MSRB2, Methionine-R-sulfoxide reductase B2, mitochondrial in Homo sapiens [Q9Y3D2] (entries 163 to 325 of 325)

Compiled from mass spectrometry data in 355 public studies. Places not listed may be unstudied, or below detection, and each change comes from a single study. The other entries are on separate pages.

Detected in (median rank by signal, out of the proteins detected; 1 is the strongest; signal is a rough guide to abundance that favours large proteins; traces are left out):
LNCaP AI cells | #4100 of 6700 (1 study)
cancer cell lines | #4300 of 7300 (1 study)
U937 cells | #4300 of 7300 (1 study)
prefrontal cortex | #4700 of 8500 (1 study)
hepatic stellate cells | #4100 of 6400 (1 study)
astrocytes | #3800 of 5600 (1 study)
SK-MEL-2 cells | #4600 of 8000 (1 study)
melanoma | #4400 of 7400 (2 studies, 4300 to 4500)
embryoid bodies | #4400 of 7200 (1 study)
articular chondrocytes | #4400 of 7200 (1 study)
MV4-11 cells | #4400 of 7400 (3 studies, 2600 to 6500)
liver endothelial cells | #4800 of 8400 (1 study)
WM239A cells | #4500 of 7200 (1 study)
iPSC-derived astrocytes | #4400 of 6800 (2 studies, 4200 to 4500)
HEK293 Flp-In cells | #4800 of 8400 (1 study)
TT cells | #4800 of 8100 (1 study)
SaOS-2 cells | #4500 of 7000 (1 study)
HepG2 cells | #4900 of 8200 (5 studies, 3800 to 6300)
skin organoid epidermis | #4500 of 7100 (1 study)
proximal tubular epithelial cells | #4300 of 6400 (1 study)
colon organoids | #4800 of 7500 (1 study)
HMy2.C1R cells | #4900 of 7700 (1 study)
lymphoma cell lines | #5300 of 9100 (1 study)
lung endothelial cells | #5200 of 8500 (1 study)
Flp-In T-REx 293 cells | #5100 of 8300 (1 study)
SW620 cells | #4700 of 7200 (1 study)
blood outgrowth endothelial cells | #5100 of 8300 (1 study)
DLD-1 cells | #5400 of 9300 (2 studies, 4400 to 6500)
white matter | #4700 of 6900 (1 study)
T-REx-293 cells | #5400 of 8900 (1 study)
kidney endothelial cells | #5300 of 8500 (1 study)
cardiac endothelial cells | #5300 of 8400 (1 study)
gastric cancer cell lines | #5000 of 7500 (1 study)
Flp-In 293 cells | #5000 of 7700 (1 study)
endothelial colony forming cells | #5300 of 8300 (1 study)
BT-549 cells | #4800 of 7000 (1 study)
SK-MEL-28 cells | #6000 of 11000 (1 study)
DAOY cells | #4900 of 7000 (1 study)
brain endothelial cells | #5400 of 8500 (1 study)
aortic endothelial cells | #5500 of 8600 (1 study)
SEM cells | #5400 of 8100 (1 study)
HCT116 cells | #5800 of 9600 (2 studies, 4800 to 6900)
ARPE-19 cells | #5400 of 8300 (1 study)
HAP1 cells | #5400 of 8100 (2 studies, 5100 to 5600)
LS1034 cells | #5300 of 7900 (1 study)
kidney tubular epithelial cells | #5800 of 9200 (1 study)
RC-K8 cells | #5400 of 7800 (1 study)
MEL202 R625G-DEG cells | #5400 of 7900 (1 study)
NCI-H929 cells | #5700 of 8500 (1 study)
MDA-MB-468 cells | #6500 of 11000 (1 study)
PANC-1 cells | #5800 of 8400 (1 study)
Merkel cell carcinoma xenograft tumor (Homo sapiens with Mus musculus) | #7000 of 11000 (1 study)

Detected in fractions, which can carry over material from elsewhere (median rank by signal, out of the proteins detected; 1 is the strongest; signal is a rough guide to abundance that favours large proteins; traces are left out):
SH-SY5Y cells, mitochondria | #580 of 3000 (1 study)
IMR-90 cells, soluble fraction | #930 of 7100 (1 study)
MDA-MB-231 cells, membranes | #1100 of 4300 (1 study)

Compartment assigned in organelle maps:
mitochondrion | U2OS cells, NCI-H1975 cells, NCI-H2009 cells, Flp-In 293 cells, MRC-5 cells, fibroblasts, HEK293 cells, THP-1 cells, iNeurons, A549 cells

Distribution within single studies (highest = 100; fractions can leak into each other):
HCC70 cells 100, MCF7 cells 73, SK-BR-3 cells 56, HCC1569 cells 52, down to BT-549 cells 38
MCF7 cells 100, MDA-MB-157 cells 79, HCC38 cells 64, HCC1143 cells 60, down to HCC1419 cells 50
SUM185PE cells 100, HCC1937 cells 83, HCC2157 cells 48, MDA-MB-231 cells 45, down to HCC1599 cells 37
SK-MEL-1 cells 100, SH-4 cells 50, SK-MEL-3 cells 35, RPMI-7951 cells 27, down to A375 cells 7
COG-LL-394h cells 100, COG-LL-355h cells 69, Kasumi-10 cells 63, MOLT-14 cells 62, down to TANOUE cells 8
adipocytes 100, white adipose tissue 60, stromal vascular fraction 37
SNU-182 cells 100, HuH-6 cells 79, PLC/PRF/5 cells 68, SNU-387 cells 61, down to HLE cells 15
MCF7 cells 100, SK-MEL-2 cells 51, K562 cells 34, A431 cells 26, down to NCI-H2030 cells 9
SNU-182 cells 100, Huh-6 cells 79, PLC/PRF/5 cells 68, SNU-387 cells 62, down to PH5CH-LTm cells 5
fractions of MDA-MB-231 cells: motile vesicles 100, blebbisomes 49, large extracellular vesicles 15, small extracellular vesicles 5

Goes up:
human 1BR3-hTERT immortalized fibroblasts | 6 Gy irradiation (48 h) vs untreated, in PBRM1 knockout cells | 1.7-fold (n=2)
human 22Rv1 prostate cancer cells vs human RWPE-1 benign prostate epithelial cells | 22Rv1 prostate cancer cells vs benign RWPE-1 cells, both in MEM | 1.6-fold (n=3)
human A375 melanoma cells | vemurafenib (24 h) vs untreated | 2-fold (n=3)
primary B cells isolated from human peripheral blood and cultured | EBV infection (4 days) vs uninfected | 1.7-fold (n=3)
primary B cells isolated from human peripheral blood and cultured | EBV infection (7 days) vs uninfected | 1.9-fold (n=3)
primary B cells isolated from human peripheral blood and cultured | EBV infection (14 days) vs uninfected | 1.9-fold (n=3)
primary B cells isolated from human peripheral blood and cultured | EBV infection (28 days) vs uninfected | 2.3-fold (n=3)
cultured human cells (FamC set) | Torin vs DMSO | 1.8-fold (n=4)
cultured human cells (FamB set) | Torin vs DMSO | 1.7-fold (n=4)
embryoid bodies differentiated from human hi12 iPSCs vs human hi12 induced pluripotent stem cells | embryoid bodies vs iPSCs | 2-fold (n=3)
embryoid bodies differentiated from human H9 embryonic stem cells vs human H9 embryonic stem cells | embryoid body differentiation vs undifferentiated stem cells | 1.6-fold (n=3)
embryoid bodies differentiated from human HS980 embryonic stem cells vs human HS980 embryonic stem cells | embryoid body differentiation vs undifferentiated stem cells | 1.8-fold (n=3)
human GSC456 glioblastoma stem cells | YRDC knockdown vs control knockdown, both in high threonine medium | 1.3-fold (n=4)
human HEK293 cells | ATP5F1B knockout vs wild type | 1.6-fold (n=3)
human HEK293T cells | chronic heat stress 39 °C for 4 days vs 37 °C, Hsp90β knockout | 1.6-fold (n=3)
human HEK293T cells | cysteine-free medium vs complete medium (24 h) | 1.6-fold (n=4)
human HEK293T cells | cysteine-free vs cysteine-containing medium, non-targeting siRNA | 1.6-fold (n=3)
human HMC3 microglial cells | Torin2 (24 h) vs DMSO | 2.1-fold (n=3)
induced hepatocytes differentiated from human iPSCs in culture vs human induced pluripotent stem cells | induced hepatocytes vs iPSCs, both control | 4.8-fold (n=5)
human hiPSC-derived Ngn2-induced neurons vs human hiPSCs | Ngn2-induced neurons (18 days) vs hiPSCs | 10-fold (n=2)
human iPSC-derived cells carrying doxycycline-inducible NGN2, cultured feeder-free | day 7 of neuronal induction vs undifferentiated iPSCs | 4.1-fold (n=3)
human iPSC-derived cells carrying doxycycline-inducible NGN2, cultured feeder-free | day 14 of neuronal induction vs undifferentiated iPSCs | 4.1-fold (n=3)
human induced pluripotent stem cells 201B7 vs human dermal fibroblasts HDF1388 in culture | iPSC 201B7 vs parental dermal fibroblasts | 7.4-fold (n=3)
human iPSC-derived endothelial cells vs human induced pluripotent stem cells | iPSC-derived endothelial cells (day 21) vs undifferentiated iPSCs | 2.3-fold (n=3)
human induced pluripotent stem cells differentiated into keratinocytes in culture | day 17 of differentiation vs day 0 | 1.6-fold (n=5)
human KOLF2.1J iPSCs differentiated into neurons in culture | day 14 of neuronal differentiation vs undifferentiated iPSCs | 98-fold (n=5)
human KOLF2.1J iPSCs differentiated into neurons in culture | day 21 of neuronal differentiation vs undifferentiated iPSCs | 96-fold (n=5)
human Ff-I01 iPSCs differentiated into hepatocyte-like cells in 2D culture | day 11 of differentiation vs day 0 iPSCs | 1.6-fold (n=3)
human Ff-I01 iPSCs differentiated into hepatocyte-like cells in 2D culture | day 13 of differentiation vs day 0 iPSCs | 2.7-fold (n=3)
human Ff-I01 iPSCs differentiated into hepatocyte-like cells in 2D culture | day 17 of differentiation vs day 0 iPSCs | 3-fold (n=2)
human Ff-I01 iPSCs differentiated into hepatocyte-like cells in 2D culture | day 21 of differentiation vs day 0 iPSCs | 2.5-fold (n=3)
immortalized human KM155C25 skeletal muscle satellite cells | differentiation day 4 (96 h) vs proliferating myoblasts (day -1) | 1.3-fold (n=3)
human LNCaP prostate cancer cells vs human RWPE-1 benign prostate epithelial cells | LNCaP prostate cancer cells vs benign RWPE-1 cells, both in MEM | 1.6-fold (n=3)
human MDA-MB-231 breast cancer cells | palbociclib (7 days) vs DMSO, in serum-containing medium | 1.6-fold (n=2)
human MDA-MB-231 triple-negative breast cancer cells | radioresistant vs parental (radiosensitive) | 3.3-fold (n=3)
human MIA PaCa-2 pancreatic cancer cells | hydroxychloroquine vs water control | quantified only in HCQ (n=3)
human MM1.S multiple myeloma cells | dexamethasone plus spironolactone 10 µM vs solvent control | 1.6-fold (n=4)
human OCI-Ly8 diffuse large B cell lymphoma cells | DOT1L inhibitor vs DMSO | 1.9-fold (n=4)
human high-grade serous ovarian cancer cells | MEK inhibitor (72 h) vs DMSO | 2.2-fold (n=3)
human PANC-1 pancreatic cancer cells | RMC-7977 (168 h) vs DMSO | 1.9-fold (n=3)
pancreatic cells differentiated in vitro from human embryonic stem cell line HUES8 | day 59 duct-like organoids vs day 13 pancreatic progenitors | 1.5-fold (n=3)
human PaTu-8902 pancreatic cancer cells | 500 nM brequinar (7 days) vs DMSO | 2.1-fold (n=3)
human PaTu-8902 pancreatic cancer cells | 5 uM brequinar (7 days) vs DMSO | 1.4-fold (n=3)
human PaTu-8988T pancreatic cancer cells | 5 uM brequinar (24 h) vs DMSO | 1.6-fold (n=3)
human ReNcell neural stem cells differentiated into neurons | day 3 vs day 0 of neuronal induction, 2D culture | 2-fold (n=2)
human ReNcell neural stem cells differentiated into neurons | day 8 vs day 0 of neuronal induction, 2D culture | 2.1-fold (n=2)
human SK-MEL-2 melanoma cells | CDS2 knockout vs control sgRNA | 1.5-fold (n=4)
human pluripotent stem cells differentiating into cerebral organoids | 8 days vs 0 min of differentiation | 1.6-fold (n=4)
human SU-DHL-6 diffuse large B cell lymphoma cells | DOT1L inhibitor vs DMSO | 1.5-fold (n=4)
human SU-DHL-6 diffuse large B cell lymphoma cells | DOT1L inhibitor plus EZH2 inhibitor vs DMSO | 2.1-fold (n=4)
human THP-1 cells | DYRK1A inhibitor SM13797 (2 h) vs DMSO | 1.5-fold (n=3)

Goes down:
human ASC/TERT1 adipose-derived mesenchymal stem cells carrying an empty vector | osteogenic induction for 14 days vs growth medium (day 0), mock control cells | 2.2-fold (n=3)
human HCT116 colorectal cancer cells | BRG1 knockout after 8 months vs early time point | 1.7-fold (n=2)
human HEK293 Flp-In T-REx cells with tetracycline-induced KRAS-APEX2 fusion | KRAS G13D vs wild-type KRAS expression | 2.4-fold (n=3)
human HEK293 wild-type cells | hypoxia (1% O2, 1 week) vs normoxia (21% O2) | 1.6-fold (n=3)
human HEK293T cells | MLN4924 (2 µM, 24 h) vs DMSO | 2-fold (n=3)
human HEK293T cells | chronic heat stress 39 °C for 1 day vs 37 °C, wild type | 1.8-fold (n=3)
human HEK293T cells | 10-fold excess cysteine vs complete medium (24 h) | 1.5-fold (n=4)
human HEK293T cells | MG132 vs DMSO in complete medium | 3-fold (n=4)
human HEK293T cells | MLN4924 vs DMSO in complete medium | 2.9-fold (n=4)
human HEK293T cells | MG132 vs DMSO in cysteine-free medium | 3.9-fold (n=4)
human HEK293T cells | MLN4924 vs DMSO in cysteine-free medium | 2.3-fold (n=4)
human HEK293T cells | dTAGV-1 (10 µM, 24 h) vs DMSO in K19-FKBP12(F36V)-expressing cells | 1.6-fold (n=3)
human HEK293T cells | dTAGV-1 (10 µM, 24 h) vs DMSO in parental cells | 1.6-fold (n=3)
CD34-positive hematopoietic stem cells from mobilized peripheral blood of healthy donors, expanded in vitro | 14 days on 2D polystyrene vs day 0 | 1.5-fold (n=4)
CD34-positive hematopoietic stem cells from mobilized peripheral blood of healthy donors, expanded in vitro | 14 days on 3D PDMS scaffolds vs day 0 | 1.6-fold (n=4)
hepatic progenitor cells (day 9 of differentiation) derived from human embryonic stem cells | HNF4A DNA-binding domain deletion vs wild type, at day 9 | quantified only in Day 9 WT (n=4)
hepatic progenitor cells (day 9 of differentiation) derived from human embryonic stem cells | HNF4A SUMO consensus motif mutant (K365R, D367A) vs wild type, at day 9 | quantified only in Day 9 WT (n=4)
immature hepatocytes (day 16 of differentiation) derived from human embryonic stem cells | HNF4A DNA-binding domain deletion vs wild type, at day 16 | 2.2-fold (n=4)
human HFFF-TERT fibroblasts | MG132 (from 2 h after infection) vs no MG132, in vaccinia virus infection at 12 h | 1.3-fold (n=3)
human HT-1080 fibrosarcoma cells | elesclomol with CuCl2 vs vehicle (DMSO) | 4.6-fold (n=3)
human HT-29 colorectal adenocarcinoma cells | 25 µM mitragynine (24 h) vs DMSO vehicle | 3-fold (n=5)
human HT-29 colorectal adenocarcinoma cells | 50 µM mitragynine (24 h) vs DMSO vehicle | quantified only in vehicle control (n=5)
human K029A melanoma cells | chronic BRAF-inhibitor resistant vs parental, both DMSO-treated | 5.4-fold (n=3)
formalin-fixed paraffin-embedded liver tissue from patients with hepatocellular carcinoma | lymphocyte-rich hepatocellular carcinoma vs adjacent normal tissue | 1.6-fold (n=13)
early-stage non-small cell lung cancer tumours | large cell neuroendocrine carcinoma vs adenocarcinoma | 1.4-fold (n=10)
human MCF7 breast cancer cells | long-term estrogen-deprived (LTED) vs parental, both serum-starved and unstimulated | 1.6-fold (n=3)
laser-microdissected cells from formalin-fixed prostate tissue of a patient with signet ring cell carcinoma | signet ring carcinoma cells vs non-cancerous epithelial cells | 2.5-fold (n=3)
human SH-SY5Y neuroblastoma cells | differentiated vs undifferentiated, wild type | 3.1-fold (n=3)
human SH-SY5Y neuroblastoma cells | retinoic acid in 3% FBS for 6 days vs undifferentiated | 2.7-fold (n=3)
human SH-SY5Y neuroblastoma cells | retinoic acid then retinoic acid plus TPA in 3% FBS for 6 days vs undifferentiated | 2.5-fold (n=3)
human SH-SY5Y neuroblastoma cells | differentiation for 10 days vs undifferentiated, wild type | 2.3-fold (n=3)
human SKBR3 cells | 10-fold excess cysteine vs complete medium (24 h) | 2.1-fold (n=3)
human U251 glioblastoma cells under continuous temozolomide treatment | temozolomide for 6 days vs untreated | 2.2-fold (n=5)
human U251 glioblastoma cells under continuous temozolomide treatment | temozolomide for 21 days vs untreated | 1.8-fold (n=5)
human WERI-RB1 retinoblastoma cells | etoposide-resistant WERI-ETOR vs parental WERI-RB1 | 1.9-fold (n=5)

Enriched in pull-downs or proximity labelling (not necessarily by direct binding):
streptavidin pull-downs of biotin-labelled proteins from human HEK293 cells expressing mitochondrial matrix-targeted APEX2 | MTS-APEX2 labelling pull-down vs negative control | quantified only in MTS-APEX2 (n=3)
acyl-biotin exchange pull-downs from human HEK293T cells | with hydroxylamine vs without hydroxylamine | 6.4-fold (n=2)
anti-GFP pull-downs from nuclear extracts of human MOLM13 cells expressing Menin-GFP | Menin-GFP pull-down vs control beads, untreated | quantified only in Menin-GFP (n=2)
nuclear extract pull-downs from human MV4-11 cells expressing doxycycline-induced Menin-GFP | Menin-GFP pull-down vs control agarose beads, untreated cells | quantified only in Menin-GFP (n=3)
nuclear extract pull-downs from human MV4-11 cells expressing doxycycline-induced Menin-GFP | Menin-GFP pull-down vs control agarose beads, VTP-50469 treated cells | quantified only in VTP Menin-GFP (n=3)

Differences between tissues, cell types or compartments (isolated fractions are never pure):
Homo sapiens | primary adipocytes vs stromal vascular fraction | 2.7-fold higher (n=7)
Homo sapiens CD4+ T cells | membrane/organelle fraction vs cytosol, resting cells | 5.1-fold higher (n=3)
Homo sapiens | foreskin fibroblasts vs H9 embryonic stem cells | 1.5-fold higher (n=3)
extracellular vesicles from human MDA-MB-231 breast cancer cells | MoVes vs small EVs | 18-fold higher (n=3)
Homo sapiens | PC3 vs 22RV1 cells, both vehicle controls in full medium | quantified only in 22RV1 control (n=2)
Homo sapiens | fibroblast-like synoviocytes vs mesenchymal stromal cells | 2.1-fold higher (n=5)